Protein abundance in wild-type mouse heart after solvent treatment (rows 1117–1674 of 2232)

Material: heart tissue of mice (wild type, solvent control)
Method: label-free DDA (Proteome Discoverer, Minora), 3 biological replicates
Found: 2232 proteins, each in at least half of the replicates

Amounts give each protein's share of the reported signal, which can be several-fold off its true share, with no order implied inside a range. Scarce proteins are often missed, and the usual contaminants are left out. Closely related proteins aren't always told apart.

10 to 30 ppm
Aars1; Abracl; Acaa1a; Acp6; Actb; Adhfe1; Afdn; Akap1; Alpl; Alyref; Ambp; Anp32e; Anxa4; Anxa7; Art1; Atad3a; Atp1b3; Atp6v1a; Azgp1; B2m; Bag6; Bicd2; Bola1; Bri3bp; Btf3.
Calcoco1; Camk2d; Cand2; Cap2; Capn2; Ccdc47; Cct5; Cct7; Cdc42; Cdk5rap3; Cebpzos; Cfb; Chchd1; Chp1; Clpx; Cluh; Cmc2; Cndp2; Cobll1; Col4a1; Col5a2; Col6a6; Cops2; Cops4; Crk.
Crkl; Cuta; Cyb5r1; Cyb5r3; D17h6s53e; Dars1; Dctn3; Ddx39b; Dek; Diablo; Dmac2l; Dnaja3; Dnajc8; Dnpep; Dtna; Dync1li1; Dynlrb1; Dysf; Ecsit; Edf1; Efhd2; Eif1ax; Eif2s3x; Eif3f; Eif4e.
Emb; Eng; Entpd2; Epn1; Eprs1; Esam; F11r; Fahd2a; Fam114a2; Fbn1; Fech; Fermt2; Fhl3; Fkbp4; Fn1; Fnbp1; Fus; G3bp2; Gapdhrt2; Gars1; Gdi1; Get3; Glrx; Gmfb; Gnb2.
Gosr2; Gpihbp1; Gpx3; Gys1; H2-Q10; H2ac21; Hagh; Hbb-y; Hdhd2; Higd1a; Hmga1; Hmgb2; Hmgb3; Hmgn5; Homer1; Hprt1; Ifitm3; Igha; Ighg1; Ighg2b; Ik; Il1rap; Ilk; Isoc2a; Itga6.
Itm2b; Itpa; Kank3; Larp1; Lcp1; Lemd2; Lias; Lifr; Lman1; Lmcd1; Lnpk; Lrp1; Lrrc39; Lyrm7; Maob; Map1b; Mia2; Micos10; Mrpl11; Mrpl50; Mrpl53; Mrps28; Mrps34; Mtap; Mtatp6.
Mthfd2; Mypn; Naxd; Ndrg1; Ndufaf3; Neb; Nes; Nit2; Npc2; Nptn; Nudt2; Nudt9; Orm1; Orm2; Ostf1; Otud6b; Oxsr1; Pa2g4; Pafah1b2; Palld; Pc; Pdap1; Pdcd10; Pdia4; Pdk1.
Pea15; Pecam1; Pex19; Pitrm1; Plg; Plp2; Pmpcb; Pnp; Pnpo; Popdc1; Popdc2; Ppm1g; Ppp1cb; Ppp1r2; Ppp2r5a; Ppp6r3; Pptc7; Prxl2b; Psma2; Psmb2; Psmb7; Psmc2; Psmd1; Psmd11; Psmd12.
Psmd7; Ptgds; Pttg1ip; UPF0598 protein C8orf82 homolog (Q8VE95); Rab10; Rab18; Rab1b; Rab2a; Rab35; Rad23a; Rbm3; Rbmx; Rcn3; Rida; Rilpl1; Rmdn3; Rnaset2a; Rpl11; Rpl14; Rpl17; Rpl18; Rpl19; Rpl27; Rpl29; Rpl31.
Rpl34; Rpl4; Rpl8; Rplp2; Rps11; Rps14; Rps15; Rps15a; Rps6; Rps7; Rps8; Rwdd4; S100a1; Saa4; Sccpdh; Sdhaf2; Sdr39u1; Serpina10; Sf1; Sf3a3; Sh3bgrl3; Sh3kbp1; Smim20; Snap29; Snca.
Snrpa; Snta1; Snx2; Sqor; Sra1; Srsf5; Stom; Stx8; Suox; Syncrip; Syngr2; Tbca; Tcea1; Tfg; Thrap3; Timm21; Timm8a1; Tmcc3; Tmed1; Tmed10; Tmed4; Tmed5; Tmem126a; Tmem143; Tmem30a.
Tppp; Treml1; Trim28; Tuba8; Tubb4a; Txn2; Txndc12; Ube2v1; Uqcc1; Uqcc4; Usp14; Utrn; Vbp1; Vps28; Wfs1; Xirp2; Yars1; Zpr1.

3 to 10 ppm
Ace; Acox1; Actr3; Adsl; Afg1l; Agk; Alad; Anpep; Anxa11; Aoc3; Aplp2; Arfgap2; Armc1; Arpc2; Arpc3; Arpc4; As3mt; Atic; Atox1; Atp6v1g1; Bak1; Bax.
Bcl2l1; Bclaf1; Bpnt1; Bst2; C9; Cap1; Card19; Cbx1; Ccdc124; Ccdc127; Ccdc167; Ccdc88c; Cd59a; Cd63; Cenpf; Cfd; Cfhr4; Chmp4b; Chmp5; Clec1b; Cmbl; Cmc1.
Commd3; Commd9; Comt; Coq4; Cox7a2l; Cpox; Creld1; Ctnna3; Dbnl; Dctn1; Dhrs11; Dnaja4; Dnajc11; Dut; Dync1i2; Eif2s2; Eif4a1; Eif4a2; Endog; Enpep; Eps15l1; Erc1.
Ewsr1; Ezr; Fam177a1; Fam234a; Fcgrt; Fdx2; Fhl1; Fxr1; Ghitm; Gm5478; Gng12; Gns; Golga3; Golga5; Gp1ba; Gpsm1; Gpx1; Gripap1; Gstm5; Gstm7; Gstz1; H2-K1.
H2-Q7; Hdgfl3; Hgs; Hnmt; Hnrnpa1; Hnrnpdl; Hnrnph1; Hnrnph3; Hpcal1; Hras; Hsd17b4; Hyou1; Iah1; Iars1; Iba57; Icam1; Igbp1; Ighg3; Impa1; Itih1; Jam2; Kars1.
Kif15; Klc1; L2hgdh; Lactb; Lims1; Lrrc20; Lrrc47; Lrrfip2; Lsm4; Lyz1; Maip1; Maoa; Map1a; Mcrip2; Mecp2; Mecr; Mesd; Metap2; Mfap5; Mien1; Mmrn1; Mpig6b.
Mrpl1; Mrpl32; Mrpl42; Mrpl54; Mrpl57; Mrps18b; Mrps7; Msi2; Mtus2; Mup22; Mvp; Myh1; Myh7b; Myl6b; Myot; Ncbp2as2; Ncstn; Ndufaf5; Ndufaf7; Nedd8; Ogfr; Opa3.
Optn; Oxnad1; Pabpc4; Paip1; Parvb; Pcbp2; Pcdh1; Pdcl3; Pdlim4; Pdlim7; Pfdn1; Pfdn5; Pfkl; Pfkp; Pgd; Pgp; Plxnb2; Pnn; Por; Ppp3ca; Ppp3r1; Ppp6r1.
Prkaca; Prnp; Psip1; Psmb3; Psmc5; Psmd8; Psme3; Ptrhd1; Purb; Pvr; Pycard; Rab1a; Rab6a; Rala; Rap1gds1; Rbm8a; Rcn1; Rdh14; Rock2; Romo1; Rpl23; Rpl23a.
Rpl24; Rpl26; Rpl27a; Rpl30; Rpl35a; Rpl36; Rpl5; Rpl7a; Rps26; Rras2; Rtcb; Rwdd1; S100a11; Sacm1l; Sars1; Scamp1; Scamp2; Sco2; Sec61b; Septin2; Serhl; Serpina3m.
Serpinb6b; Serpinb9; Slc12a7; Slc25a22; Slc25a31; Slc2a4; Smim26; Smim8; Snapin; Sncg; Snu13; Snx12; Stim1; Sumo1; Syne1; Syngr1; Tango2; Tax1bp3; Tcp11l2; Tesc; Tha1; Thbd.
Timm10b; Timm8b; Tkt; Tmem256; Tomm40; Trnt1; Tspan9; Tstd3; Ttc19; Tubb1; Tubb2a; Ubac1; Ubqln1; Ubqln4; Ufc1; Use1; Vamp3; Vat1; Vcam1; Vps26a; Vps4a; Wbp2.
Xdh.